**Saccharomyces cerevisiae PDR3 – Transcription factor PDR3**

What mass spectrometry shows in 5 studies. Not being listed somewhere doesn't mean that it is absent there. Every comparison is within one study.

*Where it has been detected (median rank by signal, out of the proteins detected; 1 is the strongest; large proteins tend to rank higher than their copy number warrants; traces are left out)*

• cultured cells | rank 2200 of 4200 (2 studies, 1600 to 2800)

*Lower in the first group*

• chromatin fraction of alpha-factor G1-arrested Saccharomyces cerevisiae cells; Zeocin vs untreated, in wild-type cells: 1.4x (n=3)
• whole-cell lysates of W303 yeast expressing V5-Pdr3; PSD1 overexpression import stress vs no stress: 1.5x (n=3)

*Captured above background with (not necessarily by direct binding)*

• anti-GFP pull-downs from Saccharomyces cerevisiae cells expressing GFP, induced with galactose for 5 h; GFP-Mrp17 pull-down vs GFP alone: quantified only in GFP-Mrp17 (n=4)
• anti-V5 pull-downs of V5-Pdr3 from W303 yeast cells vs anti-V5 pull-downs from W303 yeast cells (no V5 tag control); V5-Pdr3 pull-down vs untagged control, both under import stress: 740x (n=2)

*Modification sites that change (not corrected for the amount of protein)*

• S265 and/or S266 phosphorylation (P33200): Saccharomyces cerevisiae cells grown in SD medium; 8 days of starvation vs exponential growth, both untreated: 1.7x higher (n=3)